== Medium-chain specific acyl-CoA dehydrogenase, mitochondrial (Acadm), Rattus norvegicus ==

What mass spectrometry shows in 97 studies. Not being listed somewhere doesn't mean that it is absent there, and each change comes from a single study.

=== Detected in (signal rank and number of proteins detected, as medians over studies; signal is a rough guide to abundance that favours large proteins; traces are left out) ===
kidney tubules | #57 of 5900 (1 study)
glomerulus | #92 of 6200 (1 study)
left ventricle | #88 of 5400 (1 study)
right ventricle | #90 of 3200 (2 studies, 75 to 100)
heart ventricle | #89 of 2100 (1 study)
atrial cardiomyocytes | #140 of 4400 (1 study)
kidney | #120 of 2900 (5 studies, 42 to 240)
liver | #140 of 3000 (14 studies, middle half 110 to 160)
heart | #120 of 2100 (14 studies, middle half 92 to 150)
heart left ventricle | #160 of 3000 (6 studies, 130 to 230)
right atrium | #260 of 5700 (1 study)
muscle | #160 of 1400 (1 study)
left atrium | #320 of 5600 (1 study)
liver microtissues | #150 of 880 (1 study)
plantaris muscle | #160 of 1100 (1 study)
primary hepatocytes | #240 of 2200 (1 study)
cardiomyocytes | #340 of 3500 (4 studies, 180 to 820)
skeletal muscle | #300 of 2600 (2 studies, 160 to 430)
submandibular gland | #410 of 4700 (1 study)
INS-1 cells | #500 of 5000 (1 study)
R28 cells | #470 of 4200 (1 study)
ovary | #410 of 2400 (1 study)
cochlea | #380 of 2000 (1 study)
tibialis anterior muscle | #220 of 640 (1 study)
gastrocnemius muscle | #190 of 400 (1 study)
cardiomyocyte-neuron co-culture | #500 of 2500 (1 study)
INS-1 832/13 cells | #620 of 3200 (1 study)
Sertoli cells | #730 of 4400 (1 study)
lung | #790 of 5100 (3 studies, 560 to 1400)
trigeminal ganglion | #790 of 4800 (1 study)
primitive heart tube | #1000 of 7100 (1 study)
NR8383 cells | #740 of 3700 (2 studies, 560 to 930)
skin | #350 of 780 (1 study)
cultured neuronal cells | #1100 of 6300 (1 study)
bone marrow mesenchymal stromal cells | #1200 of 7300 (1 study)
thymus | #910 of 3800 (1 study)
spleen | #810 of 2600 (1 study)
C6 cells | #610 of 1300 (1 study)
retina | #460 of 690 (1 study)
colon | #750 of 1800 (1 study)
cerebellar white matter | #1300 of 4900 (1 study)
cerebrospinal fluid | #590 of 990 (1 study)
cerebellum molecular layer | #1500 of 5100 (1 study)
cardiac fibroblasts | #1100 of 2800 (1 study)
prostate | #1300 of 3900 (1 study)
NR8383 macrophages | #770 of 1300 (1 study)
spinal cord | #1600 of 5500 (4 studies, 1200 to 2500)
testis | #1200 of 3000 (4 studies, 290 to 2500)
heart primordium | #1900 of 7200 (1 study)
oligodendrocyte precursor cells | #1400 of 3400 (1 study)
brain | #1500 of 2800 (5 studies, 1400 to 1900)
PC12 cells | #1700 of 3600 (1 study)
INS-1E cells | #2300 of 6300 (2 studies, 1700 to 2900)
hippocampus | #2300 of 5600 (5 studies, 1800 to 2700)
neurointermediate lobe of pituitary | #2600 of 7400 (2 studies, 2200 to 3000)
medial amygdala | #2200 of 4500 (1 study)
nucleus accumbens | #2800 of 5900 (2 studies, 1600 to 4100)
frontal cortex | #2800 of 5800 (2 studies, 2700 to 3000)
lateral septum | #2300 of 3800 (1 study)
spermatocytes | #2500 of 4300 (1 study)

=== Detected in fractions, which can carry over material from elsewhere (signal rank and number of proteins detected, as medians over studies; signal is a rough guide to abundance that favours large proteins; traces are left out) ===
right ventricle, mitochondria | #180 of 2500 (1 study)
kidney, mitochondria | #120 of 810 (1 study)
heart, mitochondria | #130 of 790 (1 study)
outer renal cortex, depleted of abundant proteins | #250 of 1500 (1 study)
juxtamedullary renal cortex, depleted of abundant proteins | #270 of 1500 (1 study)
INS-1E cells, membranes | #1200 of 9300 (1 study)
liver, microsomes | #1300 of 5400 (1 study)

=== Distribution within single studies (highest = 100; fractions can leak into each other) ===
right ventricle 100, left ventricle 93, right atrium 18, left atrium 15
heart 100, liver 51, skeletal muscle 40, kidney 38, down to brain 1
kidney 100, skeletal muscle 40, lung 9, testis 4
liver 100, kidney 84, testis 8, brain 6
fractions of INS-1E cells: membranes 100, whole 34, nucleus 14

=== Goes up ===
right brain hemisphere of postnatal day 7 Wistar rat pups; hypoxia-ischemia with placebo vs sham surgery: 1.7× (n=12)
membrane-enriched fraction of rat L6 myoblast cell line differentiated into myotubes; 3 days of differentiation vs undifferentiated myoblasts: 1.4× (n=3)
membrane-enriched fraction of rat L6 myoblast cell line differentiated into myotubes; 7-day myotubes vs undifferentiated myoblasts: 2.4× (n=3)

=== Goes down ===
heart tissue of rats; myocardial infarction vs sham operation, 15 days after operation: 1.8× (n=3)
heart tissue of rats; 15 days vs day of myocardial infarction, untreated: 1.6× (n=3)

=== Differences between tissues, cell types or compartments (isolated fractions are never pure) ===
Rattus norvegicus; brain vs liver: 15× lower (n=3)
Rattus norvegicus; cardiac fibroblasts vs cardiomyocytes: 4.2× lower (n=3)
Rattus norvegicus INS-1E cells; membrane fraction vs total lysate: 2.4× higher (n=3)
Rattus norvegicus INS-1E cells; nucleus vs total lysate: 2.5× lower (n=3)
Rattus norvegicus; kidney vs lung: 12× higher (n=8, technical repeats)
Rattus norvegicus; tubules vs glomeruli, after ex vivo perifusion: 2.4× higher (n=3)
heart tissue of rats; left atrium vs left ventricle: 6.3× lower (n=3)
Rattus norvegicus; liver vs brain: 42× higher (n=8, technical repeats)
Rattus norvegicus; lung vs kidney: 12× lower (n=4)
heart tissue of rats; right atrium vs right ventricle: 5.5× lower (n=3)
Rattus norvegicus; skeletal muscle vs heart: 2.1× lower (n=8, technical repeats)
Rattus norvegicus; leg muscle vs kidney: 2.2× lower (n=4)
Rattus norvegicus; testis vs liver, both fresh frozen: 18× lower (n=4)
Rattus norvegicus; testis vs kidney: 23× lower (n=4)
Rattus norvegicus; testis vs liver: 6.4× lower (n=3)